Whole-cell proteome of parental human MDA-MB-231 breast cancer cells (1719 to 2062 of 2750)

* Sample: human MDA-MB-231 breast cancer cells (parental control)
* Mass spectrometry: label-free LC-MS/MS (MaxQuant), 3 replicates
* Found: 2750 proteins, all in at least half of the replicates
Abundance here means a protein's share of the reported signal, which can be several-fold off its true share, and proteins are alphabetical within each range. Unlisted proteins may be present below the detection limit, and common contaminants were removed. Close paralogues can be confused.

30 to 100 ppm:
* ACBD5 (Acyl-CoA-binding domain-containing protein 5) [Q5T8D3]
* ACOT9 (Acyl-coenzyme A thioesterase 9, mitochondrial) [Q9Y305]
* ACSS3 (Acyl-CoA synthetase short-chain family member 3, mitochondrial) [Q9H6R3]
* ACYP1 (Acylphosphatase-1) [P07311]
* ADAM9 (Disintegrin and metalloproteinase domain-containing protein 9) [Q13443]
* ADPRS (ADP-ribosylhydrolase ARH3) [Q9NX46]
* AP3B1 (AP-3 complex subunit beta-1) [O00203]
* APEH (Acylamino-acid-releasing enzyme) [P13798]
* APLP2 (Amyloid beta precursor like protein 2) [Q06481]
* AQR (RNA helicase aquarius) [O60306]
* ARF5 (ADP-ribosylation factor 5) [P84085]
* ARFGAP1 (ADP-ribosylation factor GTPase-activating protein 1) [Q8N6T3]
* ARFIP1 (Arfaptin-1) [P53367]
* ATP5MG (ATP synthase F(0) complex subunit g, mitochondrial) [O75964]
* ATXN2 (Ataxin-2) [Q99700]
* AXL (Tyrosine-protein kinase receptor UFO) [P30530]
* BAX (Apoptosis regulator BAX) [Q07812]
* BID (BH3-interacting domain death agonist) [P55957]
* BRD4 (Bromodomain-containing protein 4) [O60885]
* CAB39 (Calcium-binding protein 39) [Q9Y376]
* CARHSP1 (Calcium-regulated heat-stable protein 1) [Q9Y2V2]
* CBFB (Core-binding factor subunit beta) [Q13951]
* CCDC50 (Coiled-coil domain-containing protein 50) [Q8IVM0]
* CD2AP (CD2-associated protein) [Q9Y5K6]
* CD320 (CD320 antigen) [Q9NPF0]
* CEP170 (Centrosomal protein of 170 kDa) [Q5SW79]
* CHCHD2/CHCHD2P9 (Coiled-coil-helix-coiled-coil-helix domain-containing protein 2) [Q9Y6H1]
* CHMP1A (Charged multivesicular body protein 1a) [Q9HD42]
* CIP2A (Protein CIP2A) [Q8TCG1]
* CISD2 (CDGSH iron-sulfur domain-containing protein 2) [Q8N5K1]
* CLPB (Mitochondrial disaggregase) [Q9H078]
* CLUH (Clustered mitochondria protein homolog) [O75153]
* COL13A1 (Collagen alpha-1(XIII) chain) [Q5TAT6]
* COPS6 (COP9 signalosome complex subunit 6) [Q7L5N1]
* CPSF3 (Cleavage and polyadenylation specificity factor subunit 3) [Q9UKF6]
* CPT1A (Carnitine O-palmitoyltransferase 1, liver isoform) [P50416]
* CSTF3 (Cleavage stimulation factor subunit 3) [Q12996]
* CTBP1 (C-terminal-binding protein 1) [Q13363]
* CTSC (Dipeptidyl peptidase 1) [P53634]
* CUL3 (Cullin-3) [Q13618]
* DCAF13 (DDB1- and CUL4-associated factor 13) [Q9NV06]
* DCTN4 (Dynactin subunit 4) [Q9UJW0]
* DDX20 (Probable ATP-dependent RNA helicase DDX20) [Q9UHI6]
* DDX23 (Probable ATP-dependent RNA helicase DDX23) [Q9BUQ8]
* DDX56 (Probable ATP-dependent RNA helicase DDX56) [Q9NY93]
* DERL1 (Derlin-1) [Q9BUN8]
* DFFA (DNA fragmentation factor subunit alpha) [O00273]
* DHX16 (Pre-mRNA-splicing factor ATP-dependent RNA helicase DHX16) [O60231]
* DIMT1 (Dimethyladenosine transferase) [Q9UNQ2]
* DNAAF5 (Dynein axonemal assembly factor 5) [Q86Y56]
* DTD1 (D-aminoacyl-tRNA deacylase 1) [Q8TEA8]
* ECE1 (Endothelin-converting enzyme 1) [P42892]
* EIF2B4 (Translation initiation factor eIF2B subunit delta) [Q9UI10]
* EMG1 (Ribosomal RNA small subunit methyltransferase NEP1) [Q92979]
* EXOSC3 (Exosome complex component RRP40) [Q9NQT5]
* EXOSC4 (Exosome complex component RRP41) [Q9NPD3]
* EXOSC6 (Exosome complex component MTR3) [Q5RKV6]
* FAM162A (Protein FAM162A) [Q96A26]
* FAM91A1 (Protein FAM91A1) [Q658Y4]
* FAM98A (Protein FAM98A) [Q8NCA5]
* FDFT1 (Squalene synthase) [P37268]
* FRG1 (Protein FRG1) [Q14331]
* FTL (Ferritin light chain) [P02792]
* GBA1 (Lysosomal acid glucosylceramidase) [P04062]
* GCLM (Glutamate--cysteine ligase regulatory subunit) [P48507]
* GFM1 (Elongation factor G, mitochondrial) [Q96RP9]
* GMPR2 (GMP reductase 2) [Q9P2T1]
* GNAI3 (Guanine nucleotide-binding protein G(i) subunit alpha-3) [P08754]
* GNB4 (Guanine nucleotide-binding protein subunit beta-4) [Q9HAV0]
* GOPC (Golgi-associated PDZ and coiled-coil motif-containing protein) [Q9HD26]
* GPX4 (Phospholipid hydroperoxide glutathione peroxidase GPX4) [P36969]
* GSDMD (Gasdermin-D) [P57764]
* GSTK1 (Glutathione S-transferase kappa 1) [Q9Y2Q3]
* HNRNPH2 (Heterogeneous nuclear ribonucleoprotein H2) [P55795]
* HNRNPLL (Heterogeneous nuclear ribonucleoprotein L-like) [Q8WVV9]
* HRAS (GTPase HRas) [P01112]
* HSBP1 (Heat shock factor-binding protein 1) [O75506]
* IFIT1 (Antiviral innate immune response effector IFIT1) [P09914]
* ISOC1 (Isochorismatase domain-containing protein 1) [Q96CN7]
* KDM1A (Lysine-specific histone demethylase 1A) [O60341]
* KIFBP (KIF-binding protein) [Q96EK5]
* KNTC1 (Kinetochore-associated protein 1) [P50748]
* KYAT3 (Kynurenine--oxoglutarate transaminase 3) [Q6YP21]
* LAMP1 (Lysosome-associated membrane glycoprotein 1) [P11279]
* LIMS1 (LIM and senescent cell antigen-like-containing domain protein 1) [P48059]
* LIN7C (Protein lin-7 homolog C) [Q9NUP9]
* LMO7 (LIM domain only protein 7) [Q8WWI1]
* LPCAT1 (Lysophosphatidylcholine acyltransferase 1) [Q8NF37]
* LSM14B (Protein LSM14 homolog B) [Q9BX40]
* LSM2 (U6 snRNA-associated Sm-like protein LSm2) [Q9Y333]
* LYPLA1 (Acyl-protein thioesterase 1) [O75608]
* MAD2L1 (Mitotic spindle assembly checkpoint protein MAD2A) [Q13257]
* MAP1LC3B/MAP1LC3B2/MAP1LC3A (Microtubule-associated protein 1 light chain 3 beta) [Q9GZQ8]
* MFAP1 (Microfibrillar-associated protein 1) [P55081]
* MOB1A/MOB1B (MOB kinase activator 1A) [Q9H8S9]
* MON2 (Protein MON2 homolog) [Q7Z3U7]
* MPHOSPH10 (U3 small nucleolar ribonucleoprotein protein MPP10) [O00566]
* MRPL19 (Large ribosomal subunit protein bL19m) [P49406]
* MRPL2 (Large ribosomal subunit protein uL2m) [Q5T653]
* MRPL3 (Large ribosomal subunit protein uL3m) [P09001]
* MRPL4 (Large ribosomal subunit protein uL4m) [Q9BYD3]
* MRPL43 (Large ribosomal subunit protein mL43) [Q8N983]
* MRPL47 (Large ribosomal subunit protein uL29m) [Q9HD33]
* MRPL53 (Large ribosomal subunit protein mL53) [Q96EL3]
* MRPL9 (Large ribosomal subunit protein bL9m) [Q9BYD2]
* MRPS31 (Small ribosomal subunit protein mS31) [Q92665]
* MRPS34 (Small ribosomal subunit protein mS34) [P82930]
* MYADM (Myeloid-associated differentiation marker) [Q96S97]
* MYO6 (Unconventional myosin-VI) [Q9UM54]
* NCBP2 (Nuclear cap-binding protein subunit 2) [P52298]
* NCLN (BOS complex subunit NCLN) [Q969V3]
* NCOA5 (Nuclear receptor coactivator 5) [Q9HCD5]
* NCSTN (Nicastrin) [Q92542]
* NDUFA8 (NADH dehydrogenase [ubiquinone] 1 alpha subcomplex subunit 8) [P51970]
* NDUFV2 (NADH dehydrogenase [ubiquinone] flavoprotein 2, mitochondrial) [P19404]
* NHLRC2 (NHL repeat-containing protein 2) [Q8NBF2]
* NIP7 (60S ribosome subunit biogenesis protein NIP7 homolog) [Q9Y221]
* NOL10 (Nucleolar protein 10) [Q9BSC4]
* NOP14 (Nucleolar protein 14) [P78316]
* NOP16 (Nucleolar protein 16) [Q9Y3C1]
* NPC2 (NPC intracellular cholesterol transporter 2) [P61916]
* NT5C3A (Cytosolic 5'-nucleotidase 3A) [Q9H0P0]
* NTMT1 (N-terminal Xaa-Pro-Lys N-methyltransferase 1) [Q9BV86]
* NUDCD2 (NudC domain-containing protein 2) [Q8WVJ2]
* NUP107 (Nuclear pore complex protein Nup107) [P57740]
* NUP153 (Nuclear pore complex protein Nup153) [P49790]
* NUP160 (Nuclear pore complex protein Nup160) [Q12769]
* NUP188 (Nucleoporin NUP188) [Q5SRE5]
* NUP35 (Nucleoporin NUP35) [Q8NFH5]
* NUP37 (Nucleoporin Nup37) [Q8NFH4]
* NUP50 (Nuclear pore complex protein Nup50) [Q9UKX7]
* NUP54 (Nucleoporin p54) [Q7Z3B4]
* NUP85 (Nuclear pore complex protein Nup85) [Q9BW27]
* PBDC1 (Protein PBDC1) [Q9BVG4]
* PDCD10 (Programmed cell death protein 10) [Q9BUL8]
* PDCD6 (Programmed cell death protein 6) [O75340]
* PEX19 (Peroxisomal biogenesis factor 19) [P40855]
* PLCB3 (1-phosphatidylinositol 4,5-bisphosphate phosphodiesterase beta-3) [Q01970]
* PLCG1 (1-phosphatidylinositol 4,5-bisphosphate phosphodiesterase gamma-1) [P19174]
* PLOD3 (Multifunctional procollagen lysine hydroxylase and glycosyltransferase LH3) [O60568]
* PMM2 (Phosphomannomutase 2) [O15305]
* POLR2A (DNA-directed RNA polymerase II subunit RPB1) [P24928]
* POLR2C (DNA-directed RNA polymerase II subunit RPB3) [P19387]
* PPIL3 (Peptidyl-prolyl cis-trans isomerase-like 3) [Q9H2H8]
* PPM1B (Protein phosphatase 1B) [O75688]
* PPP2R1B (Serine/threonine-protein phosphatase 2A 65 kDa regulatory subunit A beta isoform) [P30154]
* PPP4R1 (Serine/threonine-protein phosphatase 4 regulatory subunit 1) [Q8TF05]
* PPT1 (Palmitoyl-protein thioesterase 1) [P50897]
* PRIM1 (DNA primase small subunit) [P49642]
* PRKACA/PRKACB (cAMP-dependent protein kinase catalytic subunit alpha) [P17612]
* PRKCI (Protein kinase C iota type) [P41743]
* PRMT3 (Protein arginine N-methyltransferase 3) [O60678]
* PRPSAP2 (Phosphoribosyl pyrophosphate synthase-associated protein 2) [O60256]
* PSMF1 (Proteasome inhibitor PI31 subunit) [Q92530]
* PTPA (Serine/threonine-protein phosphatase 2A activator) [Q15257]
* PURA (Transcriptional activator protein Pur-alpha) [Q00577]
* PURB (Transcriptional regulator protein Pur-beta) [Q96QR8]
* PYCR1 (Pyrroline-5-carboxylate reductase 1, mitochondrial) [P32322]
* PYCR2 (Pyrroline-5-carboxylate reductase 2) [Q96C36]
* QDPR (Dihydropteridine reductase) [P09417]
* QTRT1 (Queuine tRNA-ribosyltransferase catalytic subunit 1) [Q9BXR0]
* RAB5B (Ras-related protein Rab-5B) [P61020]
* RAD21 (Double-strand-break repair protein rad21 homolog) [O60216]
* RB1 (Retinoblastoma-associated protein) [P06400]
* RBM17 (Splicing factor 45) [Q96I25]
* RBX1 (E3 ubiquitin-protein ligase RBX1) [P62877]
* RER1 (Protein RER1) [O15258]
* RING1 (E3 ubiquitin-protein ligase RING1) [Q06587]
* RLIG1 (RNA ligase 1) [Q8N999]
* RRP9 (U3 small nucleolar RNA-interacting protein 2) [O43818]
* RTF2 (Replication termination factor 2) [Q9BY42]
* SAAL1 (Protein SAAL1) [Q96ER3]
* SACM1L (Phosphatidylinositol-3-phosphatase SAC1) [Q9NTJ5]
* SAMM50 (Sorting and assembly machinery component 50 homolog) [Q9Y512]
* SCCPDH (Saccharopine dehydrogenase-like oxidoreductase) [Q8NBX0]
* SERPINB1 (Leukocyte elastase inhibitor) [P30740]
* SFXN3 (Sideroflexin-3) [Q9BWM7]
* SH3GLB1 (Endophilin-B1) [Q9Y371]
* SKIC8 (Superkiller complex protein 8) [Q9GZS3]
* SLC25A10 (Mitochondrial dicarboxylate carrier) [Q9UBX3]
* SLC38A1 (Sodium-coupled neutral amino acid symporter 1) [Q9H2H9]
* SPTLC1 (Serine palmitoyltransferase 1) [O15269]
* STAG2 (Cohesin subunit SA-2) [Q8N3U4]
* STK38 (Serine/threonine-protein kinase 38) [Q15208]
* SUN1 (SUN domain-containing protein 1) [O94901]
* SYMPK (Symplekin) [Q92797]
* SYNGR2 (Synaptogyrin-2) [O43760]
* SYPL1 (Synaptophysin-like protein 1) [Q16563]
* TAX1BP3 (Tax1-binding protein 3) [O14907]
* TBC1D15 (TBC1 domain family member 15) [Q8TC07]
* TIMM10 (Mitochondrial import inner membrane translocase subunit Tim10) [P62072]
* TIMM13 (Mitochondrial import inner membrane translocase subunit Tim13) [Q9Y5L4]
* TK1 (Thymidine kinase, cytosolic) [P04183]
* TM9SF4 (Transmembrane 9 superfamily member 4) [Q92544]
* TMA7 (Translation machinery-associated protein 7) [Q9Y2S6]
* TNS3 (Tensin-3) [Q68CZ2]
* TRA2A (Transformer-2 protein homolog alpha) [Q13595]
* TRMT6 (tRNA (adenine(58)-N(1))-methyltransferase non-catalytic subunit TRM6) [Q9UJA5]
* TSFM (Elongation factor Ts, mitochondrial) [P43897]
* UBAP2 (Ubiquitin-associated protein 2) [Q5T6F2]
* UBE2O ((E3-independent) E2 ubiquitin-conjugating enzyme) [Q9C0C9]
* UBE2Z (Ubiquitin-conjugating enzyme E2 Z) [Q9H832]
* UHRF1 (E3 ubiquitin-protein ligase UHRF1) [Q96T88]
* UNC45A (Protein unc-45 homolog A) [Q9H3U1]
* UQCR10 (Cytochrome b-c1 complex subunit 9) [Q9UDW1]
* USP10 (Ubiquitin carboxyl-terminal hydrolase 10) [Q14694]
* UTP14A (U3 small nucleolar RNA-associated protein 14 homolog A) [Q9BVJ6]
* UTP18 (U3 small nucleolar RNA-associated protein 18 homolog) [Q9Y5J1]
* VMP1 (Vacuole membrane protein 1) [Q96GC9]
* WBP11 (WW domain-binding protein 11) [Q9Y2W2]
* WDR74 (WD repeat-containing protein 74) [Q6RFH5]
* XAB2 (Pre-mRNA-splicing factor SYF1) [Q9HCS7]
* YAP1 (Transcriptional coactivator YAP1) [P46937]
* YES1 (Tyrosine-protein kinase Yes) [P07947]
* YTHDF3 (YTH domain-containing family protein 3) [Q7Z739]
* ZC3H14 (Zinc finger CCCH domain-containing protein 14) [Q6PJT7]
* ZFPL1 (Zinc finger protein-like 1) [O95159]

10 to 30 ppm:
* AATF (Protein AATF) [Q9NY61]
* ABCF2 (ATP-binding cassette sub-family F member 2) [Q9UG63]
* ACAD9 (Complex I assembly factor ACAD9, mitochondrial) [Q9H845]
* ACSL1 (Long-chain-fatty-acid--CoA ligase 1) [P33121]
* ACTR1B (Beta-centractin) [P42025]
* ADISSP (Adipose-secreted signaling protein) [Q9GZN8]
* ADNP (Activity-dependent neuroprotector homeobox protein) [Q9H2P0]
* AGFG1 (Arf-GAP domain and FG repeat-containing protein 1) [P52594]
* AGK (Acylglycerol kinase, mitochondrial) [Q53H12]
* ALDH1B1 (Aldehyde dehydrogenase X, mitochondrial) [P30837]
* ANTXR2 (Anthrax toxin receptor 2) [P58335]
* APP (Amyloid-beta precursor protein) [P05067]
* ARHGAP17 (Rho GTPase-activating protein 17) [Q68EM7]
* ARHGEF18 (Rho guanine nucleotide exchange factor 18) [Q6ZSZ5]
* ARMC6 (Armadillo repeat-containing protein 6) [Q6NXE6]
* ASAP1 (Arf-GAP with SH3 domain, ANK repeat and PH domain-containing protein 1) [Q9ULH1]
* ATAD2 (ATPase family AAA domain-containing protein 2) [Q6PL18]
* BLVRB (Flavin reductase (NADPH)) [P30043]
* BRK1 (Protein BRICK1) [Q8WUW1]
* CAP2 (Adenylyl cyclase-associated protein 2) [P40123]
* CDK11B/CDK11A (Cyclin-dependent kinase 11B) [P21127]
* CHERP (Calcium homeostasis endoplasmic reticulum protein) [Q8IWX8]
* CHP1 (Calcineurin B homologous protein 1) [Q99653]
* CSK (Tyrosine-protein kinase CSK) [P41240]
* CSRP2 (Cysteine and glycine-rich protein 2) [Q16527]
* CTSB (Cathepsin B) [P07858]
* CWC15 (Spliceosome-associated protein CWC15 homolog) [Q9P013]
* DCPS (m7GpppX diphosphatase) [Q96C86]
* DCTD (Deoxycytidylate deaminase) [P32321]
* DHPS (Deoxyhypusine synthase) [P49366]
* DPP9 (Dipeptidyl peptidase 9) [Q86TI2]
* EXOSC5 (Exosome complex component RRP46) [Q9NQT4]
* EXOSC7 (Exosome complex component RRP42) [Q15024]
* EXOSC8 (Exosome complex component RRP43) [Q96B26]
* EXOSC9 (Exosome complex component RRP45) [Q06265]
* FAM3C (Protein FAM3C) [Q92520]
* FAM50A (Protein FAM50A) [Q14320]
* FBXL18 (F-box/LRR-repeat protein 18) [Q96ME1]
* FKBP8 (Peptidyl-prolyl cis-trans isomerase FKBP8) [Q14318]
* GEMIN4 (Gem-associated protein 4) [P57678]
* GNS (N-acetylglucosamine-6-sulfatase) [P15586]
* GOLM1 (Golgi membrane protein 1) [Q8NBJ4]
* HCCS (Holocytochrome c-type synthase) [P53701]
* HEBP2 (Heme-binding protein 2) [Q9Y5Z4]
* HSPBP1 (Hsp70-binding protein 1) [Q9NZL4]
* IFIT5 (Interferon-induced protein with tetratricopeptide repeats 5) [Q13325]
* IGBP1 (Immunoglobulin-binding protein 1) [P78318]
* ILVBL (2-hydroxyacyl-CoA lyase 2) [A1L0T0]
* ITCH (E3 ubiquitin-protein ligase Itchy homolog) [Q96J02]
* ITPA (Inosine triphosphate pyrophosphatase) [Q9BY32]
* LARP4B (La-related protein 4B) [Q92615]
* LIMCH1 (LIM and calponin homology domains-containing protein 1) [Q9UPQ0]
* LSM12 (Protein LSM12) [Q3MHD2]
* LZIC (Protein LZIC) [Q8WZA0]
* MAVS (Mitochondrial antiviral-signaling protein) [Q7Z434]
* MEMO1 (Protein MEMO1) [Q9Y316]
* MIX23 (Protein MIX23) [Q4VC31]
* MPRIP (Myosin phosphatase Rho-interacting protein) [Q6WCQ1]
* MRPL11 (Large ribosomal subunit protein uL11m) [Q9Y3B7]
* MRPL24 (Large ribosomal subunit protein uL24m) [Q96A35]
* MRPS2 (Small ribosomal subunit protein uS2m) [Q9Y399]
* MSRA (Mitochondrial peptide methionine sulfoxide reductase) [Q9UJ68]
* MYLK (Myosin light chain kinase, smooth muscle) [Q15746]
* MYO1B (Unconventional myosin-Ib) [O43795]
* NAPG (Gamma-soluble NSF attachment protein) [Q99747]
* NDUFA5 (NADH dehydrogenase [ubiquinone] 1 alpha subcomplex subunit 5) [Q16718]
* NDUFB10 (NADH dehydrogenase [ubiquinone] 1 beta subcomplex subunit 10) [O96000]
* NDUFS5 (NADH dehydrogenase [ubiquinone] iron-sulfur protein 5) [O43920]
* NEDD4L (E3 ubiquitin-protein ligase NEDD4-like) [Q96PU5]
* NFKB1 (Nuclear factor NF-kappa-B p105 subunit) [P19838]
* NOL7 (U3 small nucleolar RNA-associated protein NOL7) [Q9UMY1]
* NRBP1 (Nuclear receptor-binding protein) [Q9UHY1]
* NUDT4 (Diphosphoinositol polyphosphate phosphohydrolase 2) [Q9NZJ9]
* NUP43 (Nucleoporin Nup43) [Q8NFH3]
* NUP58 (Nucleoporin p58/p45) [Q9BVL2]
* OSGEP (tRNA N6-adenosine threonylcarbamoyltransferase) [Q9NPF4]
* PAIP2 (Polyadenylate-binding protein-interacting protein 2) [Q9BPZ3]
* PAM16 (Mitochondrial import inner membrane translocase subunit TIM16) [Q9Y3D7]
* PIN4 (Peptidyl-prolyl cis-trans isomerase NIMA-interacting 4) [Q9Y237]
* PITPNA (Phosphatidylinositol transfer protein alpha isoform) [Q00169]
* PLAUR (Urokinase plasminogen activator surface receptor) [Q03405]
* PML (Protein PML) [P29590]
* POLR1E (DNA-directed RNA polymerase I subunit RPA49) [Q9GZS1]
* POLR2E (DNA-directed RNA polymerases I, II, and III subunit RPABC1) [P19388]
* PPCS (Phosphopantothenate--cysteine ligase) [Q9HAB8]
* PPIE (Peptidyl-prolyl cis-trans isomerase E) [Q9UNP9]
* PQBP1 (Polyglutamine-binding protein 1) [O60828]
* PRKAG1 (5'-AMP-activated protein kinase subunit gamma-1) [P54619]
* PROCR (Endothelial protein C receptor) [Q9UNN8]
* PRXL2A (Peroxiredoxin-like 2A) [Q9BRX8]
* PTCD3 (Small ribosomal subunit protein mS39) [Q96EY7]
* PTGES2 (Prostaglandin E synthase 2) [Q9H7Z7]
* PUM2 (Pumilio homolog 2) [Q8TB72]
* PVR (Poliovirus receptor) [P15151]
* RAB13 (Ras-related protein Rab-13) [P51153]
* RAB34 (Ras-related protein Rab-34) [Q9BZG1]
* RAB3GAP1 (Rab3 GTPase-activating protein catalytic subunit) [Q15042]
* RABGGTB (Geranylgeranyl transferase type-2 subunit beta) [P53611]
* RAP1GDS1 (Rap1 GTPase-GDP dissociation stimulator 1) [P52306]
* RBM10 (RNA-binding protein 10) [P98175]
* RBM28 (RNA-binding protein 28) [Q9NW13]
* RPAP3 (RNA polymerase II-associated protein 3) [Q9H6T3]
* RPIA (Ribose-5-phosphate isomerase) [P49247]
* RPL7L1 (Ribosomal protein uL30-like) [Q6DKI1]
* SCFD1 (Sec1 family domain-containing protein 1) [Q8WVM8]
* SCYL1 (N-terminal kinase-like protein) [Q96KG9]
* SCYL2 (SCY1-like protein 2) [Q6P3W7]
* SEC62 (Translocation protein SEC62) [Q99442]
* SEPHS1 (Selenide, water dikinase 1) [P49903]
* SERINC1 (Serine incorporator 1) [Q9NRX5]
* SHC1 (SHC-transforming protein 1) [P29353]
* SLC30A7 (Zinc transporter 7) [Q8NEW0]
* SMN1 (Survival motor neuron protein) [Q16637]
* STXBP1 (Syntaxin-binding protein 1) [P61764]
* TAOK3 (Serine/threonine-protein kinase TAO3) [Q9H2K8]
* TBCC (Tubulin-specific chaperone C) [Q15814]
* TBCE (Tubulin-specific chaperone E) [Q15813]
* TJP1 (Tight junction protein 1) [Q07157]
* TMEM165 (Putative divalent cation/proton antiporter TMEM165) [Q9HC07]
* TNKS1BP1 (182 kDa tankyrase-1-binding protein) [Q9C0C2]
* TP53RK (EKC/KEOPS complex subunit TP53RK) [Q96S44]
* TRAM1 (Translocating chain-associated membrane protein 1) [Q15629]
* VPS37B (Vacuolar protein sorting-associated protein 37B) [Q9H9H4]
* VPS4A (Vacuolar protein sorting-associated protein 4A) [Q9UN37]
* WASF2 (Actin-binding protein WASF2) [Q9Y6W5]
* WDR5 (WD repeat-containing protein 5) [P61964]
* WDR75 (WD repeat-containing protein 75) [Q8IWA0]